CHLRE_08g380201v5 (Uncharacterized protein), Chlamydomonas reinhardtii

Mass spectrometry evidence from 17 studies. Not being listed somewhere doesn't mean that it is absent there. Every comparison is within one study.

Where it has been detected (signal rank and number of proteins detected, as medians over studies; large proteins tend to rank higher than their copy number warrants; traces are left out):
• cultured cells	rank 1000 of 2700 (15 studies, middle half 890 to 1400)

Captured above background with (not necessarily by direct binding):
• HA-tagged uS3 pull-down (chloramphenicol) vs wild-type untagged control pull-down — anti-HA pull-downs from Chlamydomonas reinhardtii cells — 15x (n=3)
• uL5c-HA pull-down vs untagged control, both at 25 °C — anti-HA pull-downs of plastid ribosomes (uL5c-HA) from Chlamydomonas reinhardtii CC-1690 cells vs anti-HA pull-downs from Chlamydomonas reinhardtii CC-1690 cells without HA-tagged protein — 9.1x (n=3)